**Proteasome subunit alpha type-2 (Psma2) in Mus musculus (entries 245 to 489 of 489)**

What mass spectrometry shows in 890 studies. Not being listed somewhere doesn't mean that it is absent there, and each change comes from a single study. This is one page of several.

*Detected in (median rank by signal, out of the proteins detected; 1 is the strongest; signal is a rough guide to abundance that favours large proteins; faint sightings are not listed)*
* hippocampal graft (Homo sapiens with Mus musculus); rank 1200 of 7600 (1 study)
* lymph node fibroblastic reticular cells; rank 750 of 2800 (1 study)
* spinal cord; rank 840 of 3400 (4 studies, 570 to 1700)
* fibroblasts; rank 1200 of 6400 (2 studies, 840 to 1500)
* germinal vesicle oocytes; rank 890 of 3800 (2 studies, 760 to 1000)
* embryo head; rank 1300 of 7400 (1 study)
* lung tumor-derived cells; rank 620 of 1800 (1 study)
* triceps brachii muscle; rank 660 of 2000 (1 study)
* Hoxb8-FL cells; rank 750 of 2600 (1 study)
* Pfa1 embryonic fibroblasts; rank 650 of 1900 (1 study)
* B16 cells; rank 1100 of 5600 (1 study)
* extensor digitorum longus muscle; rank 860 of 3400 (2 studies, 810 to 920)
* skeletal muscle; rank 850 of 3300 (15 studies, middle half 640 to 940)
* seminal vesicle; rank 360 of 560 (1 study)
* corpus callosum; rank 1100 of 5100 (2 studies, 920 to 1200)
* tail tendon; rank 730 of 2300 (1 study)
* heart; rank 890 of 3400 (35 studies, middle half 660 to 1200)
* EpH4 cells; rank 650 of 1800 (1 study)
* sciatic nerve; rank 1100 of 5500 (6 studies, 360 to 1700)
* pulmonary artery smooth muscle cells; rank 730 of 2200 (1 study)
* bronchoalveolar lavage fluid; rank 670 of 1900 (2 studies, 380 to 960)
* kidney; rank 1100 of 4800 (28 studies, middle half 820 to 1600)
* oocytes; rank 690 of 2000 (7 studies, 260 to 2000)
* 3T3-L1 adipocytes; rank 850 of 3000 (1 study)
* cerebral cortex; rank 1100 of 4500 (15 studies, middle half 750 to 1200)
* 2-cell embryo; rank 680 of 1800 (2 studies, 610 to 740)
* sublingual gland; rank 990 of 3900 (1 study)
* lung neutrophils; rank 1000 of 4200 (1 study)
* metaphase II oocytes; rank 650 of 1600 (1 study)
* ML-1 cells; rank 1400 of 7000 (1 study)
* Purkinje cells; rank 830 of 2600 (1 study)
* hepatocytes; rank 1100 of 4900 (4 studies, 370 to 2100)
* 1-cell embryo; rank 730 of 2000 (2 studies, 700 to 750)
* podocytes; rank 1200 of 5500 (2 studies, 1100 to 1300)
* aortic arch; rank 720 of 1900 (2 studies, 660 to 780)
* ileum (Mus musculus with Schistosoma mansoni); rank 540 of 1100 (1 study)
* LLC cells; rank 1200 of 5500 (1 study)
* visceral adipose tissue; rank 1300 of 6300 (2 studies, 600 to 2000)
* 4-cell embryo; rank 750 of 2000 (3 studies, 540 to 840)
* ventral mesencephalon; rank 640 of 1500 (1 study)
* right ventricle; rank 1200 of 4800 (4 studies, 700 to 1200)
* submandibular gland; rank 1000 of 3900 (1 study)
* cerebellum; rank 1000 of 3600 (11 studies, middle half 910 to 1100)
* lacrimal gland; rank 640 of 1500 (1 study)
* skeletal muscle fibers; rank 700 of 1700 (2 studies, 550 to 840)
* left ventricle; rank 1200 of 4700 (6 studies, 630 to 1600)
* hypothalamus; rank 1100 of 3900 (9 studies, middle half 780 to 1200)
* lung endothelial cells; rank 520 of 900 (1 study)
* cardiomyocytes; rank 740 of 1800 (3 studies, 560 to 1100)
* TtT/GF cells; rank 780 of 2000 (1 study)
* medial forebrain bundle; rank 680 of 1500 (1 study)
* subcutaneous adipose tissue; rank 1400 of 6200 (2 studies, 640 to 2200)
* cornea (Mus musculus with Homo sapiens); rank 520 of 830 (1 study)
* hepatocellular carcinoma tumor; rank 600 of 1100 (1 study)
* tear fluid; rank 660 of 1300 (2 studies, 610 to 700)
* Th2 cells; rank 1500 of 7200 (2 studies, 1300 to 1800)
* tibialis anterior muscle; rank 810 of 1900 (4 studies, 530 to 1200)
* activated CD4+ T cells; rank 1300 of 4600 (2 studies, 1200 to 1300)
* colon (Mus musculus with Citrobacter rodentium); rank 1300 of 4700 (1 study)
* heart endothelial cells; rank 530 of 820 (1 study)
* blood basophils; rank 1100 of 3700 (1 study)
* caudate putamen; rank 720 of 1500 (1 study)
* RIL-175 cells; rank 820 of 1900 (1 study)
* MIN6 cells; rank 1400 of 5600 (2 studies, 1000 to 1800)
* heart left ventricle; rank 1000 of 2900 (7 studies, 510 to 1600)
* middle cerebral artery; rank 630 of 1100 (1 study)
* flexor digitorum brevis muscle; rank 790 of 1700 (1 study)
* suprachiasmatic nucleus; rank 750 of 1500 (1 study)
* colon epithelial cells; rank 1400 of 4700 (5 studies, 610 to 2600)
* prefrontal cortex; rank 1400 of 5100 (3 studies, 1300 to 2300)
* kidney abscess (Mus musculus with Staphylococcus aureus); rank 900 of 2100 (1 study)
* hepatoma cells; rank 1800 of 8600 (1 study)
* forebrain; rank 1400 of 4700 (2 studies, 600 to 2100)
* quadriceps muscle; rank 1100 of 3100 (3 studies, 970 to 2500)
* cortical GFP-negative cells; rank 1300 of 3900 (2 studies, 860 to 1600)
* KPK cells; rank 1200 of 3700 (1 study)
* thalamus; rank 1400 of 5200 (2 studies, 720 to 2200)
* gonadal white adipose tissue; rank 650 of 1000 (1 study)
* splenic red pulp macrophages; rank 1600 of 6400 (1 study)
* cone photoreceptors; rank 700 of 1100 (1 study)
* primary hepatocytes; rank 1500 of 4900 (2 studies, 670 to 2300)
* kidney cortex; rank 870 of 1700 (1 study)
* Paneth cells; rank 1500 of 4600 (1 study)
* intestinal crypts; rank 1300 of 3800 (2 studies, 710 to 2000)
* Paneth cells (Mus musculus with Salmonella enterica); rank 1500 of 4600 (1 study)
* type II pneumocytes; rank 890 of 1600 (1 study)
* bone marrow inflammatory monocytes; rank 1800 of 6700 (1 study)
* diaphragm; rank 1800 of 6100 (1 study)
* B16-F10 cells; rank 2000 of 7400 (1 study)
* cortical astrocytes; rank 1400 of 3900 (2 studies, 560 to 2300)
* colonic mucus; rank 910 of 1500 (1 study)
* liver-recruited macrophages; rank 1600 of 4600 (1 study)
* mesangial cells; rank 1400 of 3500 (1 study)
* NSC-34 cells; rank 1900 of 6300 (1 study)
* lung adenocarcinoma cells; rank 1800 of 5500 (1 study)
* glomerular endothelial cells; rank 1600 of 4000 (1 study)
* muscle-tendon junction; rank 1500 of 3400 (1 study)
* liver sinusoidal endothelial cells; rank 2100 of 6500 (1 study)
* N9 microglia; rank 2100 of 6300 (1 study)
* KP-1 cells; rank 1600 of 3600 (1 study)
* tendon; rank 1600 of 3600 (1 study)
* cerebrospinal fluid; rank 1200 of 2000 (2 studies, 930 to 1500)
* dentate gyrus; rank 1800 of 3800 (2 studies, 320 to 3200)
* abscess interface (Mus musculus with Staphylococcus aureus); rank 1400 of 2200 (1 study)
* back skin dermis; rank 1300 of 1900 (1 study)
* urine; rank 1400 of 2000 (1 study)
* hematopoietic stem cells; rank 2300 of 5100 (2 studies, 220 to 4400)
* ventral tegmental area; rank 1900 of 3200 (1 study)
* gastric epithelial cells; rank 2400 of 4400 (1 study)
* colon epithelium (Mus musculus with Citrobacter rodentium); rank 3000 of 6300 (1 study)
* MH22a cells; rank 3000 of 6300 (1 study)

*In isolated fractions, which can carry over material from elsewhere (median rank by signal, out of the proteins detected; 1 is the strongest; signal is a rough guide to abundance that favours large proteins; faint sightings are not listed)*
* cortical neurons, membranes; rank 38 of 1900 (1 study)
* cortical cultures, culture medium (Mus musculus with Human alphaherpesvirus 1); rank 82 of 2600 (1 study)
* cortical cultures, culture medium; rank 88 of 2500 (1 study)
* testis, extracellular vesicles; rank 49 of 500 (1 study)
* AML12 cells, extracellular vesicles; rank 38 of 240 (1 study)
* C2C12 cells, extracellular vesicles; rank 59 of 540 (1 study)
* macrophages, ribosomes; rank 100 of 1400 (1 study)
* neocortex, 80S ribosomes; rank 150 of 2200 (1 study)
* hepatic stellate cells, cytosol; rank 180 of 3100 (1 study)
* C2C12 cells, nucleus; rank 250 of 5800 (1 study)
* hippocampus, cytosol; rank 290 of 7800 (1 study)
* embryonic stem cells, nucleus; rank 220 of 4200 (1 study)
* bone marrow, cytoplasm; rank 300 of 7300 (1 study)
* cerebral cortex, cytosol; rank 360 of 8200 (1 study)
* gonadal white adipocytes, culture medium; rank 360 of 6900 (1 study)
* bone marrow-derived macrophages, culture medium; rank 150 of 1200 (1 study)
* pancreatic cancer cells, culture medium; rank 240 of 2800 (1 study)
* cancer-associated fibroblasts, culture medium; rank 260 of 3400 (1 study)
* cytotoxic T cells, culture medium; rank 160 of 1000 (1 study)
* embryonic tissues, ribosomes; rank 120 of 570 (1 study)
* bone marrow c-Kit+ cells, culture medium; rank 160 of 1000 (1 study)
* brain endothelial cells, extracellular vesicles; rank 370 of 4900 (1 study)
* embryonic fibroblasts, culture medium; rank 260 of 2300 (2 studies, 220 to 300)
* cortical neuron neurites, neurites; rank 370 of 4500 (1 study)
* bone marrow-derived macrophages, extracellular vesicles; rank 160 of 830 (1 study)
* forebrain, ribosome-enriched fraction; rank 110 of 400 (1 study)
* stem cells, chromatin; rank 380 of 4300 (1 study)
* liver, post-nuclear supernatant; rank 370 of 3800 (1 study)
* cortical neuron soma, soma; rank 460 of 5800 (1 study)
* embryonic fibroblasts, cytoplasm; rank 270 of 2000 (1 study)
* 9091 pancreatic cancer cells, culture medium; rank 320 of 2700 (1 study)
* bone marrow neutrophils, neutrophil extracellular traps (Mus musculus with SFTS virus); rank 400 of 4200 (1 study)
* placenta, extracellular vesicles; rank 220 of 1200 (1 study)
* C2C12 cells, cytoplasm; rank 540 of 6900 (1 study)
* MH-S cells, extracellular vesicles; rank 430 of 4300 (1 study)
* bone marrow neutrophils, neutrophil extracellular traps; rank 450 of 4600 (1 study)
* C2C12 myotubes, culture medium; rank 240 of 1200 (1 study)
* hepatocytes, culture medium; rank 250 of 1400 (1 study)
* embryonic fibroblasts, chromatin gradient fraction 2; rank 300 of 1900 (1 study)
* Neuro-2a cells, soluble fraction; rank 260 of 1300 (1 study)
* brain endothelial cells, culture medium; rank 330 of 2000 (1 study)
* embryonic stem cells, cytosol; rank 430 of 3300 (1 study)
* mesothelial cells, cytosol; rank 500 of 4200 (1 study)
* liver, cytoplasm; rank 630 of 6600 (1 study)
* Tm1 cells, culture medium; rank 240 of 940 (1 study)
* neocortex, polysomes; rank 350 of 2000 (1 study)
* embryonic stem cells, ribosome-associated proteins; rank 210 of 730 (1 study)
* MIN6 cells, culture medium; rank 270 of 1100 (1 study)
* astrocytes, culture medium; rank 500 of 3400 (1 study)
* pancreas, soluble fraction; rank 550 of 4000 (1 study)
* lung, extracellular vesicles; rank 480 of 2600 (1 study)
* MC3T3-E1 cells, matrix vesicles; rank 380 of 1600 (1 study)
* frontal cortex, synaptosomes; rank 550 of 3000 (1 study)
* liver, membranes; rank 600 of 3500 (1 study)
* MC38 cells, culture medium; rank 430 of 1800 (1 study)
* embryonic fibroblasts, membranes; rank 640 of 3700 (1 study)
* small intestinal epithelial cells, cytosol; rank 740 of 4900 (1 study)
* retina photoreceptor segments, photoreceptor segments; rank 590 of 3000 (1 study)
* 8661 pancreatic cancer cells, culture medium; rank 550 of 2600 (1 study)
* dental epithelium, nucleus; rank 510 of 2000 (1 study)
* cerebral cortex, synaptic fraction; rank 470 of 1700 (1 study)
* T-cell blasts, exosomes; rank 690 of 3500 (1 study)
* retina outer nuclear layer, outer nuclear layer; rank 670 of 3200 (1 study)
* brain microvessels, microvascular fragments; rank 1100 of 9100 (1 study)
* primary myoblasts, cytoplasm; rank 760 of 3800 (1 study)
* cerebral cortex, synaptosomes; rank 990 of 6400 (2 studies, 840 to 1100)
* retina, membranes; rank 800 of 4200 (1 study)
* hippocampus, synaptosomes; rank 990 of 6400 (2 studies, 890 to 1100)
* iKras PDAC cells, OOPS organic phase; rank 680 of 2600 (1 study)
* brain, synaptic vesicles; rank 780 of 3100 (1 study)
* liver, nucleus; rank 740 of 2800 (1 study)
* bone marrow, membranes; rank 1300 of 8500 (1 study)
* heart, membranes; rank 910 of 3800 (2 studies, 620 to 1200)
* tail tendon, soluble fraction; rank 760 of 2500 (1 study)
* striatum, synaptosomes; rank 1300 of 7800 (1 study)
* J774 macrophages, light membranes; rank 880 of 3100 (1 study)
* GT1-7 cells, light organelle pellet; rank 950 of 3500 (1 study)
* GT1-7 cells, mitochondria; rank 950 of 3400 (1 study)
* hepatic stellate cells, membranes; rank 1000 of 3900 (1 study)
* inferior colliculus, synaptosome-enriched P2 fraction; rank 1200 of 4700 (1 study)
* E0771 LM2 cells, plasma membrane; rank 990 of 3300 (1 study)
* heart left ventricle, soluble fraction; rank 1400 of 5500 (1 study)
* small intestinal epithelial cells, membranes; rank 1700 of 6400 (1 study)
* lung, nuclear extract; rank 2200 of 7400 (1 study)

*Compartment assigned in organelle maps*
* proteasome; kidney, liver, tibialis anterior muscle, E14TG2a cells
* cytosol; RAW264.7 cells

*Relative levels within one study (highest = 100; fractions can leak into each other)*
* thymus 100, spleen 82, lung 73, kidney 12
* skeletal muscle 100, heart 88, gonadal adipose tissue 87, subcutaneous white adipose tissue 79, down to kidney 36
* fractions of neural stem cells: cytosol 100, whole 47, nucleus 13
* fractions of 4T1 cells: 2800 g pellet 100, large extracellular vesicles 64, small extracellular vesicles 63, motile vesicles 38, down to blebbisomes 36

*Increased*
* low-quality vs standard-quality feeder layer, medium at 16 h [conditioned medium of lethally irradiated mouse 3T3-J2 fibroblast feeder cells]: 1.7× (n=3)
* obese vs lean mice, SEC-isolated AdEVs [adipocyte-derived extracellular vesicles from epididymal white adipose tissue of male C57BL/6J mice, isolated by size-exclusion chromatography]: 3.3× (n=4)
* blastocyst vs full-grown oocyte [blastocysts from C57BL/6J female x PWK/PhJ male mice, cultured in vitro from 8-cell embryos vs full-grown oocytes of C57BL/6J female mice]: 1.8× (n=2)
* high-fat diet vs chow diet, both without exercise [blood plasma of male C57BL/6J mice]: 3.1× (n=11)
* 5 days after Trypanosoma brucei brucei infection vs before infection, in haptoglobin-knockout mice [blood plasma of haptoglobin-knockout mice]: 1.9× (n=4)
* leukemia with heterozygous mutant IL7R vs control pro/pre-B cells [sorted CD45-intermediate B220-intermediate IgM-negative pro- and pre-B cell precursors from bone marrow of mice]: 1.6× (n=3)
* ZNG1 mutant vs wild type, both with Beng50 [cultured mouse cells with mutant ZNG1 vs cultured mouse cells with wild-type ZNG1]: 1.5× (n=4)
* postnatal day 1 vs embryonic day 15.5, wild type [whole lenses of postnatal day 1 C57BL/6J mice vs whole lenses of embryonic day 15.5 C57BL/6J mice]: 1.4× (n=3)
* hepatocyte-specific Atg7 knockout vs control [cytoplasmic fraction of livers from 3-month-old C57BL/6 mice]: 1.8×
* hepatocyte Atg7 knockout with p62 S351A vs control [cytoplasmic fraction of livers from 3-month-old C57BL/6 mice]: 1.5×
* IgE, IL-4 and IL-33 vs untreated [cultured primary mouse mast cells]: 1.5× (n=4)
* day 21 vs day 7 of osteogenic differentiation [matrix vesicles isolated from extracellular matrix of MC3T3-E1 mouse osteoblast cultures]: 1.3× (n=3)
* early diplotene vs late pachytene spermatocytes [sorted male germ cells from mouse testis]: 1.8× (n=3)

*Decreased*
* 3 months vs 1 month old, wild type [crude synaptic vesicle fraction from brains of mice]: 1.5× (n=3)
* 12 weeks high-fat diet vs chow diet, in wild type [brown adipose tissue of mice]: 1.5× (n=4)
* CD3/CD28 activation for 48 h vs non-stimulated, empty vector [primary CD4+ T cells from mice transduced with an empty vector]: 1.7× (n=4)
* CRM12 C. rodentium-attached cells (6 dpi) vs uninfected [EpCAM+ colonic epithelial cells sorted from distal colon of C57BL/6 mice]: 1.3× (n=3)
* CYLD-deficient vs wild-type, day 3 of reprogramming [mouse embryonic fibroblasts and early iPSC colonies during reprogramming with Yamanaka factors]: 2.2× (n=3)
* CYLD-deficient vs wild-type, day 4 of reprogramming [mouse embryonic fibroblasts and early iPSC colonies during reprogramming with Yamanaka factors]: 2.1× (n=3)
* high-fat diet-induced obesity vs chow-fed control [inguinal white adipose tissue of adult male C57BL/6J mice]: 2.9× (n=5)
* Coxiella burnetii infection vs uninfected [extracellular vesicles from J774 mouse macrophage cultures]: 1.7×
* Apc/Smad4 intestinal cancer cachexia vs wild-type littermates, males [liver of C57BL/6N-background mice]: 1.3× (n=2)
* 4F mini-oocytes (day 21) vs in vivo fully grown oocytes [oocyte-like cells (mini-oocytes) induced in culture from mouse embryonic stem cells vs fully grown oocytes collected from ovaries of mice]: 1.7× (n=3)
* 8F mini-oocytes (day 21) vs in vivo fully grown oocytes [oocyte-like cells (mini-oocytes) induced in culture from mouse embryonic stem cells vs fully grown oocytes collected from ovaries of mice]: 2× (n=3)
* zygotene vs leptotene spermatocytes [sorted male germ cells from mouse testis]: 2.3× (n=3)
* HDAC1 knockout vs wild type, under classical Th2 polarisation [in vitro polarised CD4+ T cells from spleen and lymph nodes of mice]: 1.3× (n=4)

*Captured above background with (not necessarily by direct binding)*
* doxycycline-induced V2 complementation vs no doxycycline [BiCAP GFP-trap pull-downs of FAM134B1-Venus fragment complexes from C2C12 myotubes]: 3.6× (n=4)
* FAM134B1/FAM134B2 complex pull-down vs uninduced control [BiCAP GFP-trap pull-downs of FAM134B1-Venus fragment complexes from C2C12 myotubes]: 2.3× (n=4)
* wild-type bait pull-down vs control pull-down [affinity pull-downs from cultured mouse cells]: 2.2× (n=3)
* ATG7(2) pull-down vs empty vector pull-down [anti-FLAG pull-downs from Atg7 knockout mouse embryonic fibroblasts]: 2.6× (n=3)
* FLAG-Eif4a2 PTC pull-down vs empty FLAG vector [anti-FLAG pull-downs from Eif4a2-knockout mouse embryonic stem cells]: 5.8× (n=3)
* RACK2 pull-down vs beads without RACK2 [pull-downs with avidin beads from mouse liver lysate]: 55× (n=2)
* wild-type Cplx4 peptide pull-down vs SNARE-binding-deficient mutant Cplx4 peptide pull-down [Cplx4 peptide affinity purifications from detergent extracts of adult mouse retina]: 2.1× (n=6, technical repeats)

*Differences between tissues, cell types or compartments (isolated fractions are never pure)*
* MoVes vs large EVs [extracellular vesicles from mouse 4T1 breast cancer cells]: 1.9× lower (n=3)
* brain capillary fraction vs whole brain lysate [Mus musculus]: 3.3× lower (n=4)
* pericentric heterochromatin vs whole nuclei, liver [Mus musculus liver]: 30× lower (n=3)
* liver vs brain [Mus musculus]: 1.5× higher (n=2)
* lung vs kidney [Mus musculus]: 5× higher (n=3)
* nucleus vs whole cell input [mouse neural stem cells]: 3.8× lower (n=4)
* nucleus vs cytosol [mouse neural stem cells]: 8.1× lower (n=4)
* TIS vs parental cell lysate [Mus musculus T-cell blasts]: 5.2× lower (n=3)
* exosomes vs parental cell lysate [Mus musculus T-cell blasts]: 64× lower (n=3)
* TIS vs parental cell lysate [Mus musculus T-cell blasts]: 43× lower (n=3)

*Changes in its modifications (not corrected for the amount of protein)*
* Y6 phosphotyrosine (P49722): Fgfr2 lacking exon 18 vs full-length Fgfr2 [mouse NMuMG mammary epithelial cells stably expressing the indicated construct]: quantified only in Fgfr2-dE18 (n=3)